**dbp2 – ATP-dependent RNA helicase dbp2, Schizosaccharomyces pombe**

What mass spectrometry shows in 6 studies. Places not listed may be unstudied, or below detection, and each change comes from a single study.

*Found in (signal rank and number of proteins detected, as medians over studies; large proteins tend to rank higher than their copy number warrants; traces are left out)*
• cultured cells	no. 320 of 2400 (4 studies, 210 to 640)

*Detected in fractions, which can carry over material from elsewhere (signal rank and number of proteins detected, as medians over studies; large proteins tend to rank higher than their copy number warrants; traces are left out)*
• cultured cells, culture medium	no. 600 of 2800 (1 study)

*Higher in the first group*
• fission yeast p41-nmt1:slp1 cells grown in EMM | thiamine (4 h, slp1 repression) vs 0 h | 1.7-fold (n=4)
• fission yeast p41-nmt1:slp1 cells grown in EMM | thiamine (5 h, slp1 repression) vs 0 h | 1.9-fold (n=4)
• fission yeast p41-nmt1:slp1 cells grown in EMM | thiamine (6 h, slp1 repression) vs 0 h | 1.9-fold (n=4)

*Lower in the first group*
• Schizosaccharomyces pombe whole-cell lysates | phosphate-free medium for 4 h vs before starvation | 1.9-fold
• Schizosaccharomyces pombe whole-cell lysates | phosphate-free medium for 8 h vs before starvation | 4.1-fold
• Schizosaccharomyces pombe whole-cell lysates | phosphate-free medium for 12 h vs before starvation | 5.2-fold
• Schizosaccharomyces pombe whole-cell lysates | phosphate-free medium for 24 h vs before starvation | 6.9-fold
• culture medium of Schizosaccharomyces pombe cells grown in defined synthetic medium for 12 h | phosphate starvation for 12 h vs phosphate-replete medium | 1.7-fold (n=3)